**Presequence protease, mitochondrial (CG3107) in Drosophila melanogaster**

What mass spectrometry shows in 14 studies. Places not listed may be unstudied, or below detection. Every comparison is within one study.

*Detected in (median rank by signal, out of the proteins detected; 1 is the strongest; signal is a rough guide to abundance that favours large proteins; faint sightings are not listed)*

* head  no. 510 of 4600 (4 studies, 440 to 1400)
* testis  no. 710 of 5700 (1 study)
* S2R+ cells  no. 650 of 4200 (1 study)
* flight muscle  no. 590 of 2200 (1 study)
* embryo  no. 550 of 1600 (1 study)
* prepupa  no. 1200 of 6900 (1 study)
* whole body  no. 1100 of 3100 (3 studies, 1100 to 1800)
* larva  no. 1500 of 5100 (2 studies, 930 to 2100)

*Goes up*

* P. entomophila infection (6 h) vs uninfected [dissected guts of adult male Drosophila melanogaster]: 1.9x (n=5)
* P. entomophila infection (16 h) vs uninfected [dissected guts of adult male Drosophila melanogaster]: 1.9x (n=5)
* P. entomophila infection (16 h) vs uninfected [dissected guts of adult female Drosophila melanogaster]: 2.1x (n=5)

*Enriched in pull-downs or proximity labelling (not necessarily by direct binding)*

* UV crosslinked vs non-crosslinked [oligo-dT polyA+ RNA pull-downs from Drosophila S2 cells]: 3.3x (n=3)